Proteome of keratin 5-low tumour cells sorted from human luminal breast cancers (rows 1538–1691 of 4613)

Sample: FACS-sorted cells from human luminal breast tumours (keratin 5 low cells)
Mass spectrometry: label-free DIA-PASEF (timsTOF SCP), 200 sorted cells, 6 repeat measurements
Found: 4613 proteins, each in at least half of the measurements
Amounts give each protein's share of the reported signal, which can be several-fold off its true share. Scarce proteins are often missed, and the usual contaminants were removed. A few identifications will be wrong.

{"rank": 1538, "gene_name": "TMED3", "protein_name": "Transmembrane emp24 domain-containing protein 3", "share (ppm)": 88}
{"rank": 1539, "gene_name": "MRPS22", "protein_name": "Small ribosomal subunit protein mS22", "share (ppm)": 88}
{"rank": 1540, "gene_name": "PTCD3", "protein_name": "Small ribosomal subunit protein mS39", "share (ppm)": 88}
{"rank": 1541, "gene_name": "NDUFAF6", "protein_name": "NADH dehydrogenase (ubiquinone) complex I, assembly factor 6", "share (ppm)": 88}
{"rank": 1542, "gene_name": "MIX23", "protein_name": "Protein MIX23", "share (ppm)": 88}
{"rank": 1543, "gene_name": "RAB5B", "protein_name": "Ras-related protein Rab-5B", "share (ppm)": 88}
{"rank": 1544, "gene_name": "ZNF512", "protein_name": "Zinc finger protein 512", "share (ppm)": 88}
{"rank": 1545, "gene_name": "DNAJC3", "protein_name": "DnaJ homolog subfamily C member 3", "share (ppm)": 87}
{"rank": 1546, "gene_name": "TM9SF1", "protein_name": "Transmembrane 9 superfamily member 1", "share (ppm)": 87}
{"rank": 1547, "gene_name": "SNW1", "protein_name": "SNW domain-containing protein 1", "share (ppm)": 87}
{"rank": 1548, "gene_name": "P4HA1", "protein_name": "Prolyl 4-hydroxylase subunit alpha-1", "share (ppm)": 87}
{"rank": 1549, "gene_name": "APOE", "protein_name": "Apolipoprotein E", "share (ppm)": 87}
{"rank": 1550, "gene_name": "MRPL21", "protein_name": "Large ribosomal subunit protein bL21m", "share (ppm)": 87}
{"rank": 1551, "gene_name": "PTPN13", "protein_name": "Tyrosine-protein phosphatase non-receptor type 13", "share (ppm)": 87}
{"rank": 1552, "gene_name": "NES", "protein_name": "Nestin", "share (ppm)": 87}
{"rank": 1553, "gene_name": "ABHD16A", "protein_name": "Phosphatidylserine lipase ABHD16A", "share (ppm)": 87}
{"rank": 1554, "gene_name": "SRSF5", "protein_name": "Serine/arginine-rich splicing factor 5", "share (ppm)": 87}
{"rank": 1555, "gene_name": "MRPL47", "protein_name": "Large ribosomal subunit protein uL29m", "share (ppm)": 87}
{"rank": 1556, "gene_name": "PSMA7", "protein_name": "Proteasome subunit alpha type-7", "share (ppm)": 87}
{"rank": 1557, "gene_name": "CROCC", "protein_name": "Rootletin", "share (ppm)": 86}
{"rank": 1558, "gene_name": "NCBP2", "protein_name": "Nuclear cap-binding protein subunit 2", "share (ppm)": 86}
{"rank": 1559, "gene_name": "FLAD1", "protein_name": "FAD synthase", "share (ppm)": 86}
{"rank": 1560, "gene_name": "EMC8", "protein_name": "ER membrane protein complex subunit 8", "share (ppm)": 86}
{"rank": 1561, "gene_name": "ITGA3", "protein_name": "Integrin alpha-3", "share (ppm)": 86}
{"rank": 1562, "gene_name": "RETREG3", "protein_name": "Reticulophagy regulator 3", "share (ppm)": 86}
{"rank": 1563, "gene_name": "FTSJ3", "protein_name": "pre-rRNA 2'-O-ribose RNA methyltransferase FTSJ3", "share (ppm)": 86}
{"rank": 1564, "gene_name": "TLN1", "protein_name": "Talin-1", "share (ppm)": 86}
{"rank": 1565, "gene_name": "VWA5A", "protein_name": "von Willebrand factor A domain-containing protein 5A", "share (ppm)": 86}
{"rank": 1566, "gene_name": "CLPTM1", "protein_name": "Putative lipid scramblase CLPTM1", "share (ppm)": 86}
{"rank": 1567, "gene_name": "EARS2", "protein_name": "Nondiscriminating glutamyl-tRNA synthetase EARS2, mitochondrial", "share (ppm)": 86}
{"rank": 1568, "gene_name": "GOLGA5", "protein_name": "Golgin subfamily A member 5", "share (ppm)": 86}
{"rank": 1569, "gene_name": "RRAS", "protein_name": "Ras-related protein R-Ras", "share (ppm)": 86}
{"rank": 1570, "gene_name": "GDE1", "protein_name": "Glycerophosphodiester phosphodiesterase 1", "share (ppm)": 85}
{"rank": 1571, "gene_name": "ATP6V1A", "protein_name": "V-type proton ATPase catalytic subunit A", "share (ppm)": 85}
{"rank": 1572, "gene_name": "ISYNA1", "protein_name": "Inositol-3-phosphate synthase 1", "share (ppm)": 85}
{"rank": 1573, "gene_name": "PURA", "protein_name": "Transcriptional activator protein Pur-alpha", "share (ppm)": 85}
{"rank": 1574, "gene_name": "PSMD1", "protein_name": "26S proteasome non-ATPase regulatory subunit 1", "share (ppm)": 85}
{"rank": 1575, "gene_name": "ITGB5", "protein_name": "Integrin beta-5", "share (ppm)": 85}
{"rank": 1576, "gene_name": "APIP", "protein_name": "Methylthioribulose-1-phosphate dehydratase", "share (ppm)": 85}
{"rank": 1577, "gene_name": "LSM8", "protein_name": "U6 snRNA-associated Sm-like protein LSm8", "share (ppm)": 85}
{"rank": 1578, "gene_name": "EMC6", "protein_name": "ER membrane protein complex subunit 6", "share (ppm)": 85}
{"rank": 1579, "gene_name": "CASP6", "protein_name": "Caspase-6", "share (ppm)": 85}
{"rank": 1580, "gene_name": "WDR43", "protein_name": "WD repeat-containing protein 43", "share (ppm)": 85}
{"rank": 1581, "gene_name": "TIMM44", "protein_name": "Mitochondrial import inner membrane translocase subunit TIM44", "share (ppm)": 85}
{"rank": 1582, "gene_name": "UBA2", "protein_name": "SUMO-activating enzyme subunit 2", "share (ppm)": 85}
{"rank": 1583, "gene_name": "MTHFD1", "protein_name": "C-1-tetrahydrofolate synthase, cytoplasmic", "share (ppm)": 85}
{"rank": 1584, "gene_name": "WFS1", "protein_name": "Wolframin", "share (ppm)": 84}
{"rank": 1585, "gene_name": "PARS2", "protein_name": "Probable proline--tRNA ligase, mitochondrial", "share (ppm)": 84}
{"rank": 1586, "gene_name": "TBL1XR1", "protein_name": "F-box-like/WD repeat-containing protein TBL1XR1", "share (ppm)": 84}
{"rank": 1587, "gene_name": "CHMP2A", "protein_name": "Charged multivesicular body protein 2a", "share (ppm)": 84}
{"rank": 1588, "gene_name": "EIF4G2", "protein_name": "Eukaryotic translation initiation factor 4 gamma 2", "share (ppm)": 84}
{"rank": 1589, "gene_name": "RHOT1", "protein_name": "Mitochondrial Rho GTPase 1", "share (ppm)": 84}
{"rank": 1590, "gene_name": "CRABP1", "protein_name": "Cellular retinoic acid-binding protein 1", "share (ppm)": 84}
{"rank": 1591, "gene_name": "NOP10", "protein_name": "H/ACA ribonucleoprotein complex subunit 3", "share (ppm)": 84}
{"rank": 1592, "gene_name": "GET3", "protein_name": "ATPase GET3", "share (ppm)": 84}
{"rank": 1593, "gene_name": "CPSF1", "protein_name": "Cleavage and polyadenylation specificity factor subunit 1", "share (ppm)": 84}
{"rank": 1594, "gene_name": "BPNT2", "protein_name": "Golgi-resident adenosine 3',5'-bisphosphate 3'-phosphatase", "share (ppm)": 84}
{"rank": 1595, "gene_name": "PRRC2A", "protein_name": "Protein PRRC2A", "share (ppm)": 84}
{"rank": 1596, "gene_name": "ABHD12", "protein_name": "Lysophosphatidylserine lipase ABHD12", "share (ppm)": 84}
{"rank": 1597, "gene_name": "EIF3A", "protein_name": "Eukaryotic translation initiation factor 3 subunit A", "share (ppm)": 83}
{"rank": 1598, "gene_name": "DHX30", "protein_name": "ATP-dependent RNA helicase DHX30", "share (ppm)": 83}
{"rank": 1599, "gene_name": "ANAPC1", "protein_name": "Anaphase-promoting complex subunit 1", "share (ppm)": 83}
{"rank": 1600, "gene_name": "ADK", "protein_name": "Adenosine kinase", "share (ppm)": 83}
{"rank": 1601, "gene_name": "KGD4", "protein_name": "Alpha-ketoglutarate dehydrogenase component 4", "share (ppm)": 83}
{"rank": 1602, "gene_name": "SNAP23", "protein_name": "Synaptosomal-associated protein 23", "share (ppm)": 83}
{"rank": 1603, "gene_name": "MDC1", "protein_name": "Mediator of DNA damage checkpoint protein 1", "share (ppm)": 83}
{"rank": 1604, "gene_name": "HEATR5B", "protein_name": "HEAT repeat-containing protein 5B", "share (ppm)": 83}
{"rank": 1605, "gene_name": "ABHD14B", "protein_name": "Putative protein-lysine deacylase ABHD14B", "share (ppm)": 83}
{"rank": 1606, "gene_name": "MMUT", "protein_name": "Methylmalonyl-CoA mutase, mitochondrial", "share (ppm)": 83}
{"rank": 1607, "gene_name": "NFS1", "protein_name": "Cysteine desulfurase", "share (ppm)": 83}
{"rank": 1608, "gene_name": "MTFR1L", "protein_name": "Mitochondrial fission regulator 1-like", "share (ppm)": 83}
{"rank": 1609, "gene_name": "GTF3C1", "protein_name": "General transcription factor 3C polypeptide 1", "share (ppm)": 83}
{"rank": 1610, "gene_name": "COX7A2L", "protein_name": "Cytochrome c oxidase subunit 7A2-like, mitochondrial", "share (ppm)": 83}
{"rank": 1611, "gene_name": "ITGAV", "protein_name": "Integrin alpha-V", "share (ppm)": 83}
{"rank": 1612, "gene_name": "THBS1", "protein_name": "Thrombospondin-1", "share (ppm)": 82}
{"rank": 1613, "gene_name": "SDR39U1", "protein_name": "Epimerase family protein SDR39U1", "share (ppm)": 82}
{"rank": 1614, "gene_name": "ZNF638", "protein_name": "Zinc finger protein 638", "share (ppm)": 82}
{"rank": 1615, "gene_name": "ACSL3", "protein_name": "Fatty acid CoA ligase Acsl3", "share (ppm)": 82}
{"rank": 1616, "gene_name": "TNPO1", "protein_name": "Transportin-1", "share (ppm)": 82}
{"rank": 1617, "gene_name": "CAST", "protein_name": "Calpastatin", "share (ppm)": 82}
{"rank": 1618, "gene_name": "GNAS", "protein_name": "Guanine nucleotide-binding protein G(s) subunit alpha isoforms XLas", "share (ppm)": 82}
{"rank": 1619, "gene_name": "MAPK14", "protein_name": "Mitogen-activated protein kinase 14", "share (ppm)": 82}
{"rank": 1620, "gene_name": "TJP2", "protein_name": "Tight junction protein 2", "share (ppm)": 82}
{"rank": 1621, "gene_name": "TOM1L2", "protein_name": "TOM1-like protein 2", "share (ppm)": 82}
{"rank": 1622, "gene_name": "CBX5", "protein_name": "Chromobox protein homolog 5", "share (ppm)": 82}
{"rank": 1623, "gene_name": "POLR1D", "protein_name": "DNA-directed RNA polymerases I and III subunit RPAC2", "share (ppm)": 82}
{"rank": 1624, "gene_name": "EML2", "protein_name": "Echinoderm microtubule-associated protein-like 2", "share (ppm)": 82}
{"rank": 1625, "gene_name": "SPAG1", "protein_name": "Sperm-associated antigen 1", "share (ppm)": 82}
{"rank": 1626, "gene_name": "PTRH2", "protein_name": "Peptidyl-tRNA hydrolase 2, mitochondrial", "share (ppm)": 82}
{"rank": 1627, "gene_name": "PCNA", "protein_name": "Proliferating cell nuclear antigen", "share (ppm)": 82}
{"rank": 1628, "gene_name": "PBLD", "protein_name": "Phenazine biosynthesis-like domain-containing protein", "share (ppm)": 82}
{"rank": 1629, "gene_name": "MGST1", "protein_name": "Microsomal glutathione S-transferase 1", "share (ppm)": 81}
{"rank": 1630, "gene_name": "F5", "protein_name": "Coagulation factor V", "share (ppm)": 81}
{"rank": 1631, "gene_name": "RMND1", "protein_name": "Required for meiotic nuclear division protein 1 homolog", "share (ppm)": 81}
{"rank": 1632, "gene_name": "THOC6", "protein_name": "THO complex subunit 6", "share (ppm)": 81}
{"rank": 1633, "gene_name": "IMP4", "protein_name": "U3 small nucleolar ribonucleoprotein protein IMP4", "share (ppm)": 81}
{"rank": 1634, "gene_name": "GAK", "protein_name": "Cyclin-G-associated kinase", "share (ppm)": 81}
{"rank": 1635, "gene_name": "ZRANB2", "protein_name": "Zinc finger Ran-binding domain-containing protein 2", "share (ppm)": 81}
{"rank": 1636, "gene_name": "GDI1", "protein_name": "Rab GDP dissociation inhibitor alpha", "share (ppm)": 81}
{"rank": 1637, "gene_name": "LIMCH1", "protein_name": "LIM and calponin homology domains-containing protein 1", "share (ppm)": 81}
{"rank": 1638, "gene_name": "MECP2", "protein_name": "Methyl-CpG-binding protein 2", "share (ppm)": 81}
{"rank": 1639, "gene_name": "GALNT3", "protein_name": "Polypeptide N-acetylgalactosaminyltransferase 3", "share (ppm)": 81}
{"rank": 1640, "gene_name": "COPZ1", "protein_name": "Coatomer subunit zeta-1", "share (ppm)": 81}
{"rank": 1641, "gene_name": "SYNJ2BP", "protein_name": "Synaptojanin-2-binding protein", "share (ppm)": 81}
{"rank": 1642, "gene_name": "SIAE", "protein_name": "Sialate O-acetylesterase", "share (ppm)": 81}
{"rank": 1643, "gene_name": "MTREX", "protein_name": "Exosome RNA helicase MTR4", "share (ppm)": 81}
{"rank": 1644, "gene_name": "PRPF31", "protein_name": "U4/U6 small nuclear ribonucleoprotein Prp31", "share (ppm)": 81}
{"rank": 1645, "gene_name": "MAP4", "protein_name": "Microtubule-associated protein 4", "share (ppm)": 81}
{"rank": 1646, "gene_name": "PTGR3", "protein_name": "Prostaglandin reductase 3", "share (ppm)": 81}
{"rank": 1647, "gene_name": "ARPC1B", "protein_name": "Actin-related protein 2/3 complex subunit 1B", "share (ppm)": 80}
{"rank": 1648, "gene_name": "TNKS1BP1", "protein_name": "182 kDa tankyrase-1-binding protein", "share (ppm)": 80}
{"rank": 1649, "gene_name": "NIT1", "protein_name": "Deaminated glutathione amidase", "share (ppm)": 80}
{"rank": 1650, "gene_name": "ANXA1", "protein_name": "Annexin A1", "share (ppm)": 80}
{"rank": 1651, "gene_name": "MCM4", "protein_name": "DNA replication licensing factor MCM4", "share (ppm)": 80}
{"rank": 1652, "gene_name": "HSPA4L", "protein_name": "Heat shock 70 kDa protein 4L", "share (ppm)": 80}
{"rank": 1653, "gene_name": "PRPF3", "protein_name": "U4/U6 small nuclear ribonucleoprotein Prp3", "share (ppm)": 80}
{"rank": 1654, "gene_name": "BCS1L", "protein_name": "Mitochondrial chaperone BCS1", "share (ppm)": 80}
{"rank": 1655, "gene_name": "XPC", "protein_name": "DNA repair protein complementing XP-C cells", "share (ppm)": 80}
{"rank": 1656, "gene_name": "PITRM1", "protein_name": "Presequence protease, mitochondrial", "share (ppm)": 80}
{"rank": 1657, "gene_name": "TIMM29", "protein_name": "Mitochondrial import inner membrane translocase subunit Tim29", "share (ppm)": 80}
{"rank": 1658, "gene_name": "CHD3", "protein_name": "Chromodomain-helicase-DNA-binding protein 3", "share (ppm)": 80}
{"rank": 1659, "gene_name": "ACOX3", "protein_name": "Peroxisomal acyl-coenzyme A oxidase 3", "share (ppm)": 80}
{"rank": 1660, "gene_name": "COLGALT1", "protein_name": "Procollagen galactosyltransferase 1", "share (ppm)": 80}
{"rank": 1661, "gene_name": "PDE12", "protein_name": "2',5'-phosphodiesterase 12", "share (ppm)": 80}
{"rank": 1662, "gene_name": "GATAD2A", "protein_name": "Transcriptional repressor p66-alpha", "share (ppm)": 80}
{"rank": 1663, "gene_name": "NELFE", "protein_name": "Negative elongation factor E", "share (ppm)": 80}
{"rank": 1664, "gene_name": "PCNP", "protein_name": "PEST proteolytic signal-containing nuclear protein", "share (ppm)": 80}
{"rank": 1665, "gene_name": "CLCC1", "protein_name": "Chloride channel CLIC-like protein 1", "share (ppm)": 80}
{"rank": 1666, "gene_name": "MCU", "protein_name": "Calcium uniporter protein, mitochondrial", "share (ppm)": 79}
{"rank": 1667, "gene_name": "PPP1R7", "protein_name": "Protein phosphatase 1 regulatory subunit 7", "share (ppm)": 79}
{"rank": 1668, "gene_name": "CHP1", "protein_name": "Calcineurin B homologous protein 1", "share (ppm)": 79}
{"rank": 1669, "gene_name": "GTF3C2", "protein_name": "General transcription factor 3C polypeptide 2", "share (ppm)": 79}
{"rank": 1670, "gene_name": "SLC30A9", "protein_name": "Proton-coupled zinc antiporter SLC30A9, mitochondrial", "share (ppm)": 79}
{"rank": 1671, "gene_name": "EIF3L", "protein_name": "Eukaryotic translation initiation factor 3 subunit L", "share (ppm)": 79}
{"rank": 1672, "gene_name": "LONP2", "protein_name": "Lon protease homolog 2, peroxisomal", "share (ppm)": 79}
{"rank": 1673, "gene_name": "MYG1", "protein_name": "MYG1 exonuclease", "share (ppm)": 79}
{"rank": 1674, "gene_name": "PPP1CB", "protein_name": "Serine/threonine-protein phosphatase PP1-beta catalytic subunit", "share (ppm)": 79}
{"rank": 1675, "gene_name": "SRP68", "protein_name": "Signal recognition particle subunit SRP68", "share (ppm)": 79}
{"rank": 1676, "gene_name": "MRPS26", "protein_name": "Small ribosomal subunit protein mS26", "share (ppm)": 79}
{"rank": 1677, "gene_name": "RAE1", "protein_name": "mRNA export factor RAE1", "share (ppm)": 79}
{"rank": 1678, "gene_name": "HDGFL2", "protein_name": "Hepatoma-derived growth factor-related protein 2", "share (ppm)": 79}
{"rank": 1679, "gene_name": "FLII", "protein_name": "Protein flightless-1 homolog", "share (ppm)": 79}
{"rank": 1680, "gene_name": "HSPA4", "protein_name": "Heat shock 70 kDa protein 4", "share (ppm)": 79}
{"rank": 1681, "gene_name": "MTIF2", "protein_name": "Translation initiation factor IF-2, mitochondrial", "share (ppm)": 79}
{"rank": 1682, "gene_name": "TKFC", "protein_name": "Triokinase/FMN cyclase", "share (ppm)": 79}
{"rank": 1683, "gene_name": "TMEM87A", "protein_name": "Transmembrane protein 87A", "share (ppm)": 78}
{"rank": 1684, "gene_name": "SMPD4", "protein_name": "Sphingomyelin phosphodiesterase 4", "share (ppm)": 78}
{"rank": 1685, "gene_name": "DYSF", "protein_name": "Dysferlin", "share (ppm)": 78}
{"rank": 1686, "gene_name": "GOLGA2", "protein_name": "Golgin subfamily A member 2", "share (ppm)": 78}
{"rank": 1687, "gene_name": "ABCE1", "protein_name": "ATP-binding cassette sub-family E member 1", "share (ppm)": 78}
{"rank": 1688, "gene_name": "SEPTIN9", "protein_name": "Septin-9", "share (ppm)": 78}
{"rank": 1689, "gene_name": "WDR36", "protein_name": "WD repeat-containing protein 36", "share (ppm)": 78}
{"rank": 1690, "gene_name": "L2HGDH", "protein_name": "L-2-hydroxyglutarate dehydrogenase, mitochondrial", "share (ppm)": 78}
{"rank": 1691, "gene_name": "UPF1", "protein_name": "Regulator of nonsense transcripts 1", "share (ppm)": 78}